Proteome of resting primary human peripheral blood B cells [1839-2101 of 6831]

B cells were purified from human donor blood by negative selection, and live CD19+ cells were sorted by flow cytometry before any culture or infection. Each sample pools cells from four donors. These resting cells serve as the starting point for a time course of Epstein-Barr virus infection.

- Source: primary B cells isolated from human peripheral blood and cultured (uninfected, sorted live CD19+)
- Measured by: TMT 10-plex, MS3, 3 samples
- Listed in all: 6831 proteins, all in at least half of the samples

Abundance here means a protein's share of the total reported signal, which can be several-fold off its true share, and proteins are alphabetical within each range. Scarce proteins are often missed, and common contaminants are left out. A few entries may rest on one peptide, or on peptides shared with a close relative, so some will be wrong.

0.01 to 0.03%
- AASDHPPT
- AASS
- ABCE1
- ABHD14B
- ABI1
- ABL1
- ABLIM1
- ACOT9
- ACYP2
- AGFG1
- AIP
- ALMS1
- APOBEC3G
- ARHGAP9
- ARL6IP5
- ARPC1A
- ARPC4
- ATP2A2
- ATP8A1
- BANF1
- BCL2L13
- BLMH
- BLOC1S3
- BRD1
- BRD2
- BRD8
- BYSL
- C2CD5
- CALCOCO2
- CBR1
- CBR3
- CCDC22
- CCDC25
- CCDC88C
- CCS
- CD79A
- CDK12
- CENPV
- CERT1
- CHD7
- CIZ1
- CMPK1
- COPS4
- CORO1B
- COX6B1
- COX6C
- CSTF2T
- CTBP1
- CTDP1
- CWC15
- CZIB
- DCAF13
- DDRGK1
- DDX39A
- DENND4C
- DICER1
- DLAT
- DLG1
- DLGAP4
- DNAJC17
- DNPEP
- DPP9
- DTNBP1
- DYRK1A
- ECI1
- EHD1
- EIF4E
- EIF4ENIF1
- EIF5A
- ELAC2
- ELP3
- EP300
- EPC1
- EPN1
- ERCC5
- EWSR1
- EXOC3
- FAM32A
- FAM3C
- FAM91A1
- FLI1
- GBE1
- GCDH
- GGA3
- GGCT
- GIT1
- GOPC
- GPS2
- GRPEL1
- GSS
- GTF2B
- GTF2E1
- GTF3C5
- HDAC1
- HDAC5
- HINT2
- HLA-B
- HLA-DRB1
- HMOX2
- HNRNPH1
- HNRNPH3
- IGBP1
- IKBKB
- ING1
- IREB2
- ISCU
- KIF13B
- KIF3B
- KLC1
- KMT2E
- LAIR1
- LEMD2
- LGALS1
- LIG1
- LIMA1
- LIMD1
- LRCH3
- LRCH4
- LRIF1
- LTN1
- LUZP1
- LYAR
- LYPLA1
- LZIC
- MAGED2
- MAP3K4
- MAP4K4
- MCM3AP
- MCRS1
- MEPCE
- METAP1
- METTL14
- METTL3
- MLYCD
- MPG
- MRPL19
- MSH3
- MSRA
- MTMR1
- MVP
- MYO15A
- NADK2
- NANS
- NCOA2
- NDUFB10
- NFATC3
- NFX1
- NFYC
- NIBAN1
- NOM1
- NOP16
- NSRP1
- NT5C3A
- NUMB
- OAS3
- OPTN
- ORC2
- ORC3
- OTUB1
- OXSR1
- PAPOLA
- PCBP1
- PDE12
- PDK3
- PDLIM1
- PES1
- PFKFB2
- PFKFB3
- PHF20
- PIKFYVE
- PMM2
- PNPT1
- POGLUT1
- PPIL1
- PPIL4
- PRCC
- PRKD2
- PRPF39
- PRPS2
- PRPSAP2
- PRR12
- PSMC6
- PSMD11
- PSME3IP1
- PTER
- PTPN12
- PWP1
- RAB11B
- RAB14
- RAD23B
- RALGAPA1
- RBBP4
- RBBP7
- RBM34
- RCN2
- RDH11
- REPS1
- RFX1
- RICTOR
- RPIA
- RPL10A
- RPL23
- RPP38
- RRM2B
- RRS1
- RUBCN
- SBDS
- SCP2
- SCYL2
- SEC13
- SEC62
- SERPINB6
- SF3A3
- SIRT1
- SMARCD1
- SNX18
- SNX9
- SP1
- SPAG7
- SPECC1L
- SPG7
- SQSTM1
- SRGAP2
- SRSF6
- STX4
- TANK
- TBC1D15
- TBC1D23
- TBL3
- TDRD7
- THBS1
- TIAL1
- TIMM44
- TLR9
- TRIM38
- TRMT10C
- TRNT1
- TRUB1
- TSN
- TSPO
- TUBB6
- TYK2
- UBE2I
- UBE2Z
- UPF3B
- UQCRB
- USE1
- UTP11
- VMA22
- VPS26A
- VPS29
- VPS53
- WDR3
- WDR5
- WDR91
- XPNPEP1
- YTHDC2
- ZBTB11
- ZBTB24
- ZFC3H1
- ZMYM4
- ZNF326
- ZNF451